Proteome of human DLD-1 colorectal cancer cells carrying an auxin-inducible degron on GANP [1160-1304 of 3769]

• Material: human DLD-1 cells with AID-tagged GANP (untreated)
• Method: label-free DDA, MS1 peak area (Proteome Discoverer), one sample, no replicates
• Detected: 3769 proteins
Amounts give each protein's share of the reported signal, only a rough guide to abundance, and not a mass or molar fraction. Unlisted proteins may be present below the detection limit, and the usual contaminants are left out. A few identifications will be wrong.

{"rank": 1160, "gene": "CD151", "protein": "CD151 antigen", "abundance (ppm)": 99}
{"rank": 1161, "gene": "POLR2A", "protein": "DNA-directed RNA polymerase II subunit RPB1", "abundance (ppm)": 98}
{"rank": 1162, "gene": "ILVBL", "protein": "2-hydroxyacyl-CoA lyase 2", "abundance (ppm)": 98}
{"rank": 1163, "gene": "ZC3H14", "protein": "Zinc finger CCCH domain-containing protein 14", "abundance (ppm)": 98}
{"rank": 1164, "gene": "LMO7", "protein": "LIM domain only protein 7", "abundance (ppm)": 98}
{"rank": 1165, "gene": "MCMBP", "protein": "Mini-chromosome maintenance complex-binding protein", "abundance (ppm)": 98}
{"rank": 1166, "gene": "ILKAP", "protein": "Integrin-linked kinase-associated serine/threonine phosphatase 2C", "abundance (ppm)": 97}
{"rank": 1167, "gene": "TPP1", "protein": "Tripeptidyl-peptidase 1", "abundance (ppm)": 97}
{"rank": 1168, "gene": "PRPF4", "protein": "U4/U6 small nuclear ribonucleoprotein Prp4", "abundance (ppm)": 97}
{"rank": 1169, "gene": "COX6C", "protein": "Cytochrome c oxidase subunit 6C", "abundance (ppm)": 97}
{"rank": 1170, "gene": "NDUFB10", "protein": "NADH dehydrogenase [ubiquinone] 1 beta subcomplex subunit 10", "abundance (ppm)": 97}
{"rank": 1171, "gene": "OTUB1", "protein": "Ubiquitin thioesterase OTUB1", "abundance (ppm)": 97}
{"rank": 1172, "gene": "UBE2L3", "protein": "Ubiquitin-conjugating enzyme E2 L3", "abundance (ppm)": 97}
{"rank": 1173, "gene": "TBL1XR1", "protein": "F-box-like/WD repeat-containing protein TBL1XR1", "abundance (ppm)": 97}
{"rank": 1174, "gene": "ZNF326", "protein": "DBIRD complex subunit ZNF326", "abundance (ppm)": 97}
{"rank": 1175, "gene": "RAB2A", "protein": "Ras-related protein Rab-2A", "abundance (ppm)": 97}
{"rank": 1176, "gene": "TOR1AIP1", "protein": "Torsin-1A-interacting protein 1", "abundance (ppm)": 97}
{"rank": 1177, "gene": "SF3B5", "protein": "Splicing factor 3B subunit 5", "abundance (ppm)": 96}
{"rank": 1178, "gene": "PGM2", "protein": "Phosphopentomutase", "abundance (ppm)": 96}
{"rank": 1179, "gene": "PYCR2", "protein": "Pyrroline-5-carboxylate reductase 2", "abundance (ppm)": 96}
{"rank": 1180, "gene": "LAMP1", "protein": "Lysosome-associated membrane glycoprotein 1", "abundance (ppm)": 95}
{"rank": 1181, "gene": "AP2A2", "protein": "AP-2 complex subunit alpha-2", "abundance (ppm)": 95}
{"rank": 1182, "gene": "SYNJ2BP", "protein": "Synaptojanin-2-binding protein", "abundance (ppm)": 95}
{"rank": 1183, "gene": "LARS1", "protein": "Leucine--tRNA ligase, cytoplasmic", "abundance (ppm)": 95}
{"rank": 1184, "gene": "ARPC1A", "protein": "Actin-related protein 2/3 complex subunit 1A", "abundance (ppm)": 95}
{"rank": 1185, "gene": "GGH", "protein": "Gamma-glutamyl hydrolase", "abundance (ppm)": 95}
{"rank": 1186, "gene": "SORD", "protein": "Sorbitol dehydrogenase", "abundance (ppm)": 94}
{"rank": 1187, "gene": "ATP5IF1", "protein": "ATPase inhibitor, mitochondrial", "abundance (ppm)": 94}
{"rank": 1188, "gene": "DCTPP1", "protein": "dCTP pyrophosphatase 1", "abundance (ppm)": 94}
{"rank": 1189, "gene": "PPME1", "protein": "Protein phosphatase methylesterase 1", "abundance (ppm)": 93}
{"rank": 1190, "gene": "FTSJ3", "protein": "pre-rRNA 2'-O-ribose RNA methyltransferase FTSJ3", "abundance (ppm)": 93}
{"rank": 1191, "gene": "CD59", "protein": "CD59 glycoprotein", "abundance (ppm)": 93}
{"rank": 1192, "gene": "PSMD9", "protein": "26S proteasome non-ATPase regulatory subunit 9", "abundance (ppm)": 93}
{"rank": 1193, "gene": "WDR5", "protein": "WD repeat-containing protein 5", "abundance (ppm)": 93}
{"rank": 1194, "gene": "DIS3", "protein": "Exosome complex exonuclease RRP44", "abundance (ppm)": 93}
{"rank": 1195, "gene": "CUL3", "protein": "Cullin-3", "abundance (ppm)": 93}
{"rank": 1196, "gene": "AP2A1", "protein": "AP-2 complex subunit alpha-1", "abundance (ppm)": 93}
{"rank": 1197, "gene": "CD46", "protein": "Membrane cofactor protein", "abundance (ppm)": 93}
{"rank": 1198, "gene": "MAGT1", "protein": "Dolichyl-diphosphooligosaccharide--protein glycosyltransferase subunit MAGT1", "abundance (ppm)": 92}
{"rank": 1199, "gene": "TRMT112", "protein": "Multifunctional methyltransferase subunit TRM112-like protein", "abundance (ppm)": 92}
{"rank": 1200, "gene": "M6PR", "protein": "Cation-dependent mannose-6-phosphate receptor", "abundance (ppm)": 92}
{"rank": 1201, "gene": "LYPLA1", "protein": "Acyl-protein thioesterase 1", "abundance (ppm)": 92}
{"rank": 1202, "gene": "NUP98", "protein": "Nuclear pore complex protein Nup98-Nup96", "abundance (ppm)": 92}
{"rank": 1203, "gene": "NDUFA5", "protein": "NADH dehydrogenase [ubiquinone] 1 alpha subcomplex subunit 5", "abundance (ppm)": 92}
{"rank": 1204, "gene": "ANP32E", "protein": "Acidic leucine-rich nuclear phosphoprotein 32 family member E", "abundance (ppm)": 92}
{"rank": 1205, "gene": "WDR77", "protein": "Methylosome protein WDR77", "abundance (ppm)": 92}
{"rank": 1206, "gene": "PRRC1", "protein": "Protein PRRC1", "abundance (ppm)": 91}
{"rank": 1207, "gene": "NCKAP1", "protein": "Nck-associated protein 1", "abundance (ppm)": 91}
{"rank": 1208, "gene": "HDHD5", "protein": "Haloacid dehalogenase-like hydrolase domain-containing 5", "abundance (ppm)": 91}
{"rank": 1209, "gene": "NIP7", "protein": "60S ribosome subunit biogenesis protein NIP7 homolog", "abundance (ppm)": 91}
{"rank": 1210, "gene": "LAMTOR1", "protein": "Ragulator complex protein LAMTOR1", "abundance (ppm)": 91}
{"rank": 1211, "gene": "ZFPL1", "protein": "Zinc finger protein-like 1", "abundance (ppm)": 91}
{"rank": 1212, "gene": "CDK5RAP3", "protein": "CDK5 regulatory subunit-associated protein 3", "abundance (ppm)": 91}
{"rank": 1213, "gene": "ATP2B1", "protein": "Plasma membrane calcium-transporting ATPase 1", "abundance (ppm)": 91}
{"rank": 1214, "gene": "EWSR1", "protein": "RNA-binding protein EWS", "abundance (ppm)": 91}
{"rank": 1215, "gene": "CD2AP", "protein": "CD2-associated protein", "abundance (ppm)": 91}
{"rank": 1216, "gene": "NDUFS3", "protein": "NADH dehydrogenase [ubiquinone] iron-sulfur protein 3, mitochondrial", "abundance (ppm)": 90}
{"rank": 1217, "gene": "SF3B6", "protein": "Splicing factor 3B subunit 6", "abundance (ppm)": 90}
{"rank": 1218, "gene": "XPNPEP1", "protein": "Xaa-Pro aminopeptidase 1", "abundance (ppm)": 90}
{"rank": 1219, "gene": "THOP1", "protein": "Thimet oligopeptidase", "abundance (ppm)": 90}
{"rank": 1220, "gene": "SLC25A10", "protein": "Mitochondrial dicarboxylate carrier", "abundance (ppm)": 90}
{"rank": 1221, "gene": "DNPH1", "protein": "5-hydroxymethyl-dUMP N-hydrolase", "abundance (ppm)": 90}
{"rank": 1222, "gene": "ASPH", "protein": "Aspartyl/asparaginyl beta-hydroxylase", "abundance (ppm)": 90}
{"rank": 1223, "gene": "CLPX", "protein": "ATP-dependent clpX-like chaperone, mitochondrial", "abundance (ppm)": 90}
{"rank": 1224, "gene": "RFC2", "protein": "Replication factor C subunit 2", "abundance (ppm)": 89}
{"rank": 1225, "gene": "PAIP1", "protein": "Polyadenylate-binding protein-interacting protein 1", "abundance (ppm)": 89}
{"rank": 1226, "gene": "NDUFA9", "protein": "NADH dehydrogenase [ubiquinone] 1 alpha subcomplex subunit 9, mitochondrial", "abundance (ppm)": 89}
{"rank": 1227, "gene": "TWF2", "protein": "Twinfilin-2", "abundance (ppm)": 89}
{"rank": 1228, "gene": "ACADM", "protein": "Medium-chain specific acyl-CoA dehydrogenase, mitochondrial", "abundance (ppm)": 89}
{"rank": 1229, "gene": "BOP1", "protein": "Ribosome biogenesis protein BOP1", "abundance (ppm)": 89}
{"rank": 1230, "gene": "LSS", "protein": "Lanosterol synthase", "abundance (ppm)": 89}
{"rank": 1231, "gene": "AP1G1", "protein": "AP-1 complex subunit gamma-1", "abundance (ppm)": 89}
{"rank": 1232, "gene": "MLEC", "protein": "Malectin", "abundance (ppm)": 89}
{"rank": 1233, "gene": "TMED7", "protein": "Transmembrane emp24 domain-containing protein 7", "abundance (ppm)": 89}
{"rank": 1234, "gene": "TOR1AIP2", "protein": "Torsin-1A-interacting protein 2", "abundance (ppm)": 89}
{"rank": 1235, "gene": "ALCAM", "protein": "CD166 antigen", "abundance (ppm)": 89}
{"rank": 1236, "gene": "PGM3", "protein": "Phosphoacetylglucosamine mutase", "abundance (ppm)": 89}
{"rank": 1237, "gene": "RAB1B", "protein": "Ras-related protein Rab-1B", "abundance (ppm)": 89}
{"rank": 1238, "gene": "NNT", "protein": "NAD(P) transhydrogenase, mitochondrial", "abundance (ppm)": 89}
{"rank": 1239, "gene": "WDR12", "protein": "Ribosome biogenesis protein WDR12", "abundance (ppm)": 88}
{"rank": 1240, "gene": "PDCD10", "protein": "Programmed cell death protein 10", "abundance (ppm)": 88}
{"rank": 1241, "gene": "NUDCD1", "protein": "NudC domain-containing protein 1", "abundance (ppm)": 88}
{"rank": 1242, "gene": "LIG1", "protein": "DNA ligase 1", "abundance (ppm)": 88}
{"rank": 1243, "gene": "UBA3", "protein": "NEDD8-activating enzyme E1 catalytic subunit", "abundance (ppm)": 87}
{"rank": 1244, "gene": "EBP", "protein": "3-beta-hydroxysteroid-Delta(8),Delta(7)-isomerase", "abundance (ppm)": 87}
{"rank": 1245, "gene": "P4HA1", "protein": "Prolyl 4-hydroxylase subunit alpha-1", "abundance (ppm)": 87}
{"rank": 1246, "gene": "NUP205", "protein": "Nuclear pore complex protein Nup205", "abundance (ppm)": 87}
{"rank": 1247, "gene": "LSM3", "protein": "U6 snRNA-associated Sm-like protein LSm3", "abundance (ppm)": 87}
{"rank": 1248, "gene": "ATP5MF", "protein": "ATP synthase F(0) complex subunit f, mitochondrial", "abundance (ppm)": 87}
{"rank": 1249, "gene": "SNX5", "protein": "Sorting nexin-5", "abundance (ppm)": 86}
{"rank": 1250, "gene": "RBM22", "protein": "Pre-mRNA-splicing factor RBM22", "abundance (ppm)": 86}
{"rank": 1251, "gene": "MSH2", "protein": "DNA mismatch repair protein Msh2", "abundance (ppm)": 86}
{"rank": 1252, "gene": "IDI1", "protein": "Isopentenyl-diphosphate Delta-isomerase 1", "abundance (ppm)": 86}
{"rank": 1253, "gene": "TXLNA", "protein": "Alpha-taxilin", "abundance (ppm)": 86}
{"rank": 1254, "gene": "VTA1", "protein": "Vacuolar protein sorting-associated protein VTA1 homolog", "abundance (ppm)": 86}
{"rank": 1255, "gene": "PON2", "protein": "Serum paraoxonase/arylesterase 2", "abundance (ppm)": 85}
{"rank": 1256, "gene": "UNC45A", "protein": "Protein unc-45 homolog A", "abundance (ppm)": 85}
{"rank": 1257, "gene": "PARVA", "protein": "Alpha-parvin", "abundance (ppm)": 85}
{"rank": 1258, "gene": "RAP1GDS1", "protein": "Rap1 GTPase-GDP dissociation stimulator 1", "abundance (ppm)": 84}
{"rank": 1259, "gene": "TMEM43", "protein": "Transmembrane protein 43", "abundance (ppm)": 84}
{"rank": 1260, "gene": "LSR", "protein": "Lipolysis-stimulated lipoprotein receptor", "abundance (ppm)": 84}
{"rank": 1261, "gene": "STX7", "protein": "Syntaxin-7", "abundance (ppm)": 84}
{"rank": 1262, "gene": "GTF2I", "protein": "General transcription factor II-I", "abundance (ppm)": 84}
{"rank": 1263, "gene": "PFDN5", "protein": "Prefoldin subunit 5", "abundance (ppm)": 83}
{"rank": 1264, "gene": "SNX3", "protein": "Sorting nexin-3", "abundance (ppm)": 83}
{"rank": 1265, "gene": "LSM6", "protein": "U6 snRNA-associated Sm-like protein LSm6", "abundance (ppm)": 83}
{"rank": 1266, "gene": "DNAJA3", "protein": "DnaJ homolog subfamily A member 3, mitochondrial", "abundance (ppm)": 83}
{"rank": 1267, "gene": "BCAT2", "protein": "Branched-chain-amino-acid aminotransferase, mitochondrial", "abundance (ppm)": 83}
{"rank": 1268, "gene": "YAP1", "protein": "Transcriptional coactivator YAP1", "abundance (ppm)": 83}
{"rank": 1269, "gene": "PPAT", "protein": "Amidophosphoribosyltransferase", "abundance (ppm)": 83}
{"rank": 1270, "gene": "GLRX", "protein": "Glutaredoxin-1", "abundance (ppm)": 82}
{"rank": 1271, "gene": "ACSL5", "protein": "Long-chain-fatty-acid--CoA ligase 5", "abundance (ppm)": 82}
{"rank": 1272, "gene": "BCCIP", "protein": "BRCA2 and CDKN1A-interacting protein", "abundance (ppm)": 82}
{"rank": 1273, "gene": "SCFD1", "protein": "Sec1 family domain-containing protein 1", "abundance (ppm)": 82}
{"rank": 1274, "gene": "ARFIP2", "protein": "Arfaptin-2", "abundance (ppm)": 82}
{"rank": 1275, "gene": "VPS29", "protein": "Vacuolar protein sorting-associated protein 29", "abundance (ppm)": 82}
{"rank": 1276, "gene": "PQBP1", "protein": "Polyglutamine-binding protein 1", "abundance (ppm)": 82}
{"rank": 1277, "gene": "CHTOP", "protein": "Chromatin target of PRMT1 protein", "abundance (ppm)": 82}
{"rank": 1278, "gene": "HGS", "protein": "Hepatocyte growth factor-regulated tyrosine kinase substrate", "abundance (ppm)": 82}
{"rank": 1279, "gene": "TFG", "protein": "Protein TFG", "abundance (ppm)": 82}
{"rank": 1280, "gene": "SYMPK", "protein": "Symplekin", "abundance (ppm)": 82}
{"rank": 1281, "gene": "RFC3", "protein": "Replication factor C subunit 3", "abundance (ppm)": 82}
{"rank": 1282, "gene": "ATP2C1", "protein": "Calcium-transporting ATPase type 2C member 1", "abundance (ppm)": 81}
{"rank": 1283, "gene": "ADSS2", "protein": "Adenylosuccinate synthetase isozyme 2", "abundance (ppm)": 81}
{"rank": 1284, "gene": "SRP68", "protein": "Signal recognition particle subunit SRP68", "abundance (ppm)": 81}
{"rank": 1285, "gene": "RSU1", "protein": "Ras suppressor protein 1", "abundance (ppm)": 81}
{"rank": 1286, "gene": "SEC23A", "protein": "Protein transport protein Sec23A", "abundance (ppm)": 81}
{"rank": 1287, "gene": "NCAPG", "protein": "Condensin complex subunit 3", "abundance (ppm)": 81}
{"rank": 1288, "gene": "PITRM1", "protein": "Presequence protease, mitochondrial", "abundance (ppm)": 81}
{"rank": 1289, "gene": "MEMO1", "protein": "Protein MEMO1", "abundance (ppm)": 80}
{"rank": 1290, "gene": "ARID1A", "protein": "AT-rich interactive domain-containing protein 1A", "abundance (ppm)": 80}
{"rank": 1291, "gene": "CEBPZ", "protein": "CCAAT/enhancer-binding protein zeta", "abundance (ppm)": 80}
{"rank": 1292, "gene": "DNPEP", "protein": "Aspartyl aminopeptidase", "abundance (ppm)": 80}
{"rank": 1293, "gene": "SEC23IP", "protein": "SEC23-interacting protein", "abundance (ppm)": 80}
{"rank": 1294, "gene": "ASS1", "protein": "Argininosuccinate synthase", "abundance (ppm)": 80}
{"rank": 1295, "gene": "TIMM13", "protein": "Mitochondrial import inner membrane translocase subunit Tim13", "abundance (ppm)": 80}
{"rank": 1296, "gene": "MT-ATP8", "protein": "ATP synthase F(0) complex subunit 8", "abundance (ppm)": 80}
{"rank": 1297, "gene": "CPNE1", "protein": "Copine-1", "abundance (ppm)": 79}
{"rank": 1298, "gene": "HACD3", "protein": "Very-long-chain (3R)-3-hydroxyacyl-CoA dehydratase 3", "abundance (ppm)": 79}
{"rank": 1299, "gene": "SURF4", "protein": "Surfeit locus protein 4", "abundance (ppm)": 79}
{"rank": 1300, "gene": "NAT10", "protein": "RNA cytidine acetyltransferase", "abundance (ppm)": 79}
{"rank": 1301, "gene": "OCIAD2", "protein": "OCIA domain-containing protein 2", "abundance (ppm)": 79}
{"rank": 1302, "gene": "REEP5", "protein": "Receptor expression-enhancing protein 5", "abundance (ppm)": 79}
{"rank": 1303, "gene": "SLC25A13", "protein": "Electrogenic aspartate/glutamate antiporter SLC25A13, mitochondrial", "abundance (ppm)": 78}
{"rank": 1304, "gene": "MYG1", "protein": "MYG1 exonuclease", "abundance (ppm)": 78}